# Ixodes ricinus Putative dorsal switch protein 1 (A0A0K8RGA7)

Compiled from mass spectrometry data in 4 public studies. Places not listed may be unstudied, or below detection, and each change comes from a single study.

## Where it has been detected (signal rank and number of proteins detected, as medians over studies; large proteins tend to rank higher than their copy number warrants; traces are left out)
  eggs | no. 72 of 210 (1 study)
  midgut | no. 160 of 800 (3 studies, 85 to 280)

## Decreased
  egg clutches of Ixodes ricinus females | arginine kinase RNAi knockdown vs GFP control RNAi | 4.3-fold (n=3)
  midgut of adult female Ixodes ricinus ticks | 1 day of feeding vs unfed | 3.1-fold (n=3)
  midgut of adult female Ixodes ricinus ticks | 3 days of feeding vs unfed | 3.7-fold (n=3)
  midgut of adult female Ixodes ricinus ticks | 5 days of feeding vs unfed | 3.3-fold (n=3)
  midgut of adult female Ixodes ricinus ticks | 4 days after detachment vs unfed | 2.1-fold (n=3); this study has 2 more such comparisons